Nucleophosmin (SES1) in Arabidopsis thaliana [Q9SU93]

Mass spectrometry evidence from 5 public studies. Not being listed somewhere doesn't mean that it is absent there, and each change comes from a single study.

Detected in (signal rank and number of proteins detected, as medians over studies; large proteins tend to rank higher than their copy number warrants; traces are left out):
  seed  no. 1900 of 7800 (1 study)
  mature pollen  no. 1900 of 3700 (1 study)
  root  no. 3300 of 4800 (1 study)

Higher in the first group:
  seeds of Arabidopsis thaliana accession Cvi-0 vs seeds of Arabidopsis thaliana accession Col-0; Cvi-0 vs Col-0, imbibed seeds, monosomal fraction: 2.2× (n=3)

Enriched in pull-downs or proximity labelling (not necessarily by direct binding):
  streptavidin pull-downs from roots of Arabidopsis thaliana seedlings fed biotin; CASP1-TurboID vs cytosolic TurboID: quantified only in CASP1-TurboID (n=3)
  streptavidin pull-downs from roots of Arabidopsis thaliana seedlings fed biotin; CASP1-TurboID vs plasma membrane TurboID (SYP122): quantified only in CASP1-TurboID (n=3)